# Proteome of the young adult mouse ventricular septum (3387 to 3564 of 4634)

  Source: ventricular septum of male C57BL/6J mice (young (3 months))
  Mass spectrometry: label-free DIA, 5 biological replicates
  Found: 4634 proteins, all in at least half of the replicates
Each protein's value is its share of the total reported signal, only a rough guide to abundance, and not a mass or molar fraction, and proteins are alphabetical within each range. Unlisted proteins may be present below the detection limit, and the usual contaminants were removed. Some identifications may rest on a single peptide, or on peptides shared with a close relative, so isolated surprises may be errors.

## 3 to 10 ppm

| gene | name |
| --- | --- |
| Abhd4 | (Lyso)-N-acylphosphatidylethanolamine lipase |
| Acap2 | Arf-GAP with coiled-coil, ANK repeat and PH domain-containing protein 2 |
| Adss2 | Adenylosuccinate synthetase isozyme 2 |
| Akap8 | A-kinase anchor protein 8 |
| Akap8l | A-kinase anchor protein 8-like |
| Ankzf1 | tRNA endonuclease ANKZF1 |
| Ano10 | Anoctamin-10 |
| Apod | Apolipoprotein D |
| Aqp7 | Aquaporin-7 |
| Arfgap3 | ADP-ribosylation factor GTPase-activating protein 3 |
| Arhgap27 | Rho GTPase-activating protein 27 |
| Armc8 | Armadillo repeat-containing protein 8 |
| Atpsckmt | ATP synthase subunit C lysine N-methyltransferase |
| Bola3 | BolA-like protein 3 |
| Bpnt2 | Golgi-resident adenosine 3',5'-bisphosphate 3'-phosphatase |
| C2cd5 | C2 domain-containing protein 5 |
| C5 | Complement C5 |
| C8a | Complement component C8 alpha chain |
| Cab39l | Calcium-binding protein 39-like |
| Ccdc6 | Coiled-coil domain-containing protein 6 |
| Ccdc9 | Coiled-coil domain-containing protein 9 |
| Ccser2 | Serine-rich coiled-coil domain-containing protein 2 |
| Cdk11b | Cyclin-dependent kinase 11B |
| Cdv3 | Protein CDV3 |
| Cog8 | Conserved oligomeric Golgi complex subunit 8 |
| Col14a1 | Collagen alpha-1(XIV) chain |
| Cpsf1 | Cleavage and polyadenylation specificity factor subunit 1 |
| Csf1r | Macrophage colony-stimulating factor 1 receptor |
| Ctr9 | RNA polymerase-associated protein CTR9 homolog |
| Dbr1 | Lariat debranching enzyme |
| Dctn2 | Dynactin subunit 2 |
| Dcxr | L-xylulose reductase |
| Ddx42 | ATP-dependent RNA helicase DDX42 |
| Derpc | Decreased expression in renal and prostate cancer protein |
| Dhx29 | ATP-dependent RNA helicase DHX29 |
| Dis3 | Exosome complex exonuclease RRP44 |
| Dmpk | Myotonin-protein kinase |
| Dock9 | Dedicator of cytokinesis protein 9 |
| Eefsec | Selenocysteine-specific elongation factor |
| Ephb4 | Ephrin type-B receptor 4 |
| Erh | Enhancer of rudimentary homolog |
| Exosc9 | Exosome complex component RRP45 |
| Fer | Tyrosine-protein kinase Fer |
| Fkbp15 | FK506-binding protein 15 |
| Fntb | Protein farnesyltransferase subunit beta |
| Foxo3 | Forkhead box protein O3 |
| Fxn | Frataxin, mitochondrial |
| Gaa | Lysosomal alpha-glucosidase |
| Gabpa | GA-binding protein alpha chain |
| Gatad2b | Transcriptional repressor p66-beta |
| Ggcx | Vitamin K-dependent gamma-carboxylase |
| Git1 | ARF GTPase-activating protein GIT1 |
| Gltp | Glycolipid transfer protein |
| Gnb4 | Guanine nucleotide-binding protein subunit beta-4 |
| Gpkow | G-patch domain and KOW motifs-containing protein |
| Habp4 | Intracellular hyaluronan-binding protein 4 |
| Heatr3 | HEAT repeat-containing protein 3 |
| Homer3 | Homer protein homolog 3 |
| Immp1l | Mitochondrial inner membrane protease subunit 1 |
| Irak1 | Interleukin-1 receptor-associated kinase 1 |
| Irgq | Immunity-related GTPase family Q protein |
| Itpr1 | Inositol 1,4,5-trisphosphate-gated calcium channel ITPR1 |
| Jam3 | Junctional adhesion molecule C |
| Kifc3 | Kinesin-like protein KIFC3 |
| Kti12 | Protein KTI12 homolog |
| Larp7 | La-related protein 7 |
| Las1l | Ribosomal biogenesis protein LAS1L |
| Lemd3 | Inner nuclear membrane protein Man1 |
| Leng1 | Leukocyte receptor cluster member 1 homolog |
| Lipa | Lysosomal acid lipase/cholesteryl ester hydrolase |
| Llgl2 | LLGL scribble cell polarity complex component 2 |
| Lsm14a | Protein LSM14 homolog A |
| Lsm14b | Protein LSM14 homolog B |
| Mbnl1 | Muscleblind-like protein 1 |
| Mdp1 | Magnesium-dependent phosphatase 1 |
| Mocs3 | Adenylyltransferase and sulfurtransferase MOCS3 |
| Mon1a | Vacuolar fusion protein MON1 homolog A |
| Mrm3 | rRNA methyltransferase 3, mitochondrial |
| Mrpl23 | Large ribosomal subunit protein uL23m |
| Mrps12 | Small ribosomal subunit protein uS12m |
| Mrs2 | Magnesium transporter MRS2 homolog, mitochondrial |
| mt-Co3 | Cytochrome c oxidase subunit 3 |
| mt-Nd2 | NADH-ubiquinone oxidoreductase chain 2 |
| Mtmr2 | Phosphatidylinositol-3,5-bisphosphate 3-phosphatase MTMR2 |
| Myof | Myoferlin |
| Napg | Gamma-soluble NSF attachment protein |
| Ncam1 | Neural cell adhesion molecule 1 |
| Nfkb1 | Nuclear factor NF-kappa-B p105 subunit |
| Ngrn | Neugrin |
| Nme6 | Nucleoside diphosphate kinase 6 |
| Nt5e | 5'-nucleotidase |
| Nufip2 | FMR1-interacting protein NUFIP2 |
| Osbpl11 | Oxysterol-binding protein-related protein 11 |
| Pank1 | Pantothenate kinase 1 |
| Patl1 | Protein PAT1 homolog 1 |
| Pcmtd2 | Protein-L-isoaspartate O-methyltransferase domain-containing protein 2 |
| Pdia5 | Protein disulfide-isomerase A5 |
| Pex12 | Peroxisome assembly protein 12 |
| Plcg2 | 1-phosphatidylinositol 4,5-bisphosphate phosphodiesterase gamma-2 |
| Ppip5k1 | Inositol hexakisphosphate and diphosphoinositol-pentakisphosphate kinase 1 |
| Ppm1b | Protein phosphatase 1B |
| Ppp4r3a | Serine/threonine-protein phosphatase 4 regulatory subunit 3A |
| Ppp6r3 | Serine/threonine-protein phosphatase 6 regulatory subunit 3 |
| Pptc7 | Protein phosphatase PTC7 homolog |
| Prorsd1 | Prolyl-tRNA synthetase associated domain-containing protein 1 |
| Prpsap1 | Phosphoribosyl pyrophosphate synthase-associated protein 1 |
| Pten | Phosphatidylinositol 3,4,5-trisphosphate 3-phosphatase and dual-specificity protein phosphatase PTEN |
| Ptpn1 | Tyrosine-protein phosphatase non-receptor type 1 |
| Ptpn12 | Tyrosine-protein phosphatase non-receptor type 12 |
| Ptrhd1 | Putative peptidyl-tRNA hydrolase PTRHD1 |
| Pum1 | Pumilio homolog 1 |
| Pycr2 | Pyrroline-5-carboxylate reductase 2 |
| Rab33b | Ras-related protein Rab-33B |
| Rabgef1 | Rab5 GDP/GTP exchange factor |
| Rrm1 | Ribonucleoside-diphosphate reductase large subunit |
| RTRAF | RNA transcription, translation and transport factor protein |
| Rusc1 | AP-4 complex accessory subunit RUSC1 |
| Sbf1 | Myotubularin-related protein 5 |
| Scrib | Protein scribble homolog |
| Sema7a | Semaphorin-7A |
| Sesn1 | Sestrin-1 |
| Setd7 | Histone-lysine N-methyltransferase SETD7 |
| Sh3bgrl2 | SH3 domain-binding glutamic acid-rich-like protein 2 |
| Slc20a2 | Sodium-dependent phosphate transporter 2 |
| Slc29a2 | Equilibrative nucleoside transporter 2 |
| Sltm | SAFB-like transcription modulator |
| Smad1 | Mothers against decapentaplegic homolog 1 |
| Smarcb1 | SWI/SNF-related matrix-associated actin-dependent regulator of chromatin subfamily B member 1 |
| Smim8 | Small integral membrane protein 8 |
| Smndc1 | Survival of motor neuron-related-splicing factor 30 |
| Snrnp27 | U4/U6.U5 small nuclear ribonucleoprotein 27 kDa protein |
| Snrpa | U1 small nuclear ribonucleoprotein A |
| Snrpd1 | Small nuclear ribonucleoprotein Sm D1 |
| Snrpf | Small nuclear ribonucleoprotein F |
| Spast | Spastin |
| Srsf5 | Serine/arginine-rich splicing factor 5 |
| Stbd1 | Starch-binding domain-containing protein 1 |
| Strn4 | Striatin-4 |
| Stx16 | Syntaxin-16 |
| Stx5 | Syntaxin-5 |
| Supt16h | FACT complex subunit SPT16 |
| Szrd1 | SUZ RNA-binding domain-containing |
| Tanc1 | Protein TANC1 |
| Taok3 | Serine/threonine-protein kinase TAO3 |
| Tdrd3 | Tudor domain-containing protein 3 |
| Tecpr1 | Tectonin beta-propeller repeat-containing protein 1 |
| Thoc1 | THO complex subunit 1 |
| Timm8a1 | Mitochondrial import inner membrane translocase subunit Tim8 A |
| Tm9sf1 | Transmembrane 9 superfamily member 1 |
| Tmem106b | Transmembrane protein 106B |
| Tmem167a | Protein kish-A |
| Tmem214 | Transmembrane protein 214 |
| Tnfaip2 | Tumor necrosis factor alpha-induced protein 2 |
| Tnfaip8 | Tumor necrosis factor alpha-induced protein 8 |
| Tra2b | Transformer-2 protein homolog beta |
| Traf6 | TNF receptor-associated factor 6 |
| Tubb6 | Tubulin beta-6 chain |
| Txndc12 | Thioredoxin domain-containing protein 12 |
| Ube2o | (E3-independent) E2 ubiquitin-conjugating enzyme UBE2O |
| Ube2r2 | Ubiquitin-conjugating enzyme E2 R2 |
| Ube3b | Ubiquitin-protein ligase E3B |
| Ube4a | Ubiquitin conjugation factor E4 A |
| Ubr1 | E3 ubiquitin-protein ligase UBR1 |
| Ubxn6 | UBX domain-containing protein 6 |
| Ulk3 | Serine/threonine-protein kinase ULK3 |
| Umps | Uridine 5'-monophosphate synthase |
| Vcpip1 | Deubiquitinating protein VCPIP1 |
| Vps52 | Vacuolar protein sorting-associated protein 52 homolog |
| Washc1 | WASH complex subunit 1 |
| Wdr18 | WD repeat-containing protein 18 |
| Wdr7 | WD repeat-containing protein 7 |
| Wipf1 | WAS/WASL-interacting protein family member 1 |
| Wnk2 | Serine/threonine-protein kinase WNK2 |
| Ykt6 | Synaptobrevin homolog YKT6 |
| Zbtb20 | Zinc finger and BTB domain-containing protein 20 |
| Zc2hc1a | Zinc finger C2HC domain-containing protein 1A |
| Zranb2 | Zinc finger Ran-binding domain-containing protein 2 |
| Zw10 | Centromere/kinetochore protein zw10 homolog |